Polyribonucleotide nucleotidyltransferase 1, chloroplastic (PNP1), Arabidopsis thaliana

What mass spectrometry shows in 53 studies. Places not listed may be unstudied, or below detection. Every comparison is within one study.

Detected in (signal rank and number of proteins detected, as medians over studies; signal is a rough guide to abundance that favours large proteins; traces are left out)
rosette: rank 740 of 3100 (4 studies, 390 to 1200)
seedling: rank 880 of 3900 (20 studies, middle half 770 to 1100)
whole plant: rank 1000 of 4600 (5 studies, 780 to 4500)
seedling (Arabidopsis thaliana with Actinacidiphila cocklensis): rank 740 of 2400 (1 study)
leaf: rank 810 of 2600 (13 studies, middle half 480 to 1000)
leaf epidermis: rank 980 of 3700 (1 study)
seedling (Arabidopsis thaliana with Actinacidiphila bryophytorum): rank 800 of 2400 (1 study)
shoot: rank 1100 of 4400 (5 studies, 740 to 3200)
leaf epidermis (Arabidopsis thaliana with Fusarium graminearum): rank 1300 of 3600 (1 study)
cultured cells: rank 2700 of 5100 (2 studies, 2100 to 3200)

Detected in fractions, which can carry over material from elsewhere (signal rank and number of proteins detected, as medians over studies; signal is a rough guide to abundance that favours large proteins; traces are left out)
leaf, ammonium sulfate fraction: rank 120 of 1300 (1 study)
leaf, chloroplasts: rank 270 of 1400 (1 study)
cotyledon, soluble fraction: rank 460 of 1800 (1 study)

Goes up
leaves of hydroponically grown Arabidopsis thaliana plants carrying dexamethasone-inducible Agrobacterium ipt (DEX:IPT); cold (5 °C, 7 days) at low light vs 20 °C at standard light, both with dexamethasone: 6.4x
seeds of Arabidopsis thaliana accession Col-0; imbibed (48 h) vs after-ripened seeds, monosomal fraction: 7.4x (n=3)
seeds of Arabidopsis thaliana accession Col-0; imbibed (48 h) vs freshly harvested seeds, polysomal fraction: 4x (n=3)
seedlings of Arabidopsis thaliana Col-0; clpc1 mutant vs wild type: 1.6x (n=3)
whole seedlings of Arabidopsis thaliana Col-0 grown 3 days in the dark; 24 h white light vs 0 h (etiolated): 2x (n=3)
whole seedlings of Arabidopsis thaliana Col-0 grown 3 days in the dark; 48 h white light vs 0 h (etiolated): 2.5x (n=3)
whole seedlings of Arabidopsis thaliana Col-0 grown 3 days in the dark; 72 h white light vs 0 h (etiolated): 2.8x (n=3)
whole seedlings of Arabidopsis thaliana Col-0 grown 3 days in the dark; 96 h white light vs 0 h (etiolated): 2.6x (n=3)
3-day-old Arabidopsis thaliana seedlings; bpg2-2 mutant vs wild type: 1.6x (n=3)

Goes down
seeds of Arabidopsis thaliana accession Cvi-0 vs seeds of Arabidopsis thaliana accession Col-0; Cvi-0 vs Col-0, imbibed seeds, monosomal fraction: 3.7x (n=3)
6-day-old Arabidopsis thaliana Col-0 seedlings; lincomycin vs untreated, in Col-0: 2.4x (n=3)
6-day-old Arabidopsis thaliana gun1-102 mutant seedlings; lincomycin vs untreated, in gun1-102 mutant: 2.2x (n=3)
Arabidopsis thaliana Col-0 plants; nitrogen starvation vs control with nitrogen: 3.5x (n=4)
Arabidopsis thaliana plants; nitrogen starvation vs control with nitrogen, in atg5 knockout: 4.5x (n=4)
Arabidopsis thaliana plants; nitrogen starvation vs control with nitrogen, in atg7 knockout: 3.9x (n=4)
Arabidopsis thaliana plants; nitrogen starvation vs control with nitrogen, in atg8 nine-gene mutant: 3.5x (n=4)

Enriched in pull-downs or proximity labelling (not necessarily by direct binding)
oligo(dT) RNA interactome capture pull-downs from leaves of mature Arabidopsis thaliana Col-0 plants; UV crosslinked vs non-crosslinked oligo(dT) capture: 2.1x (n=4)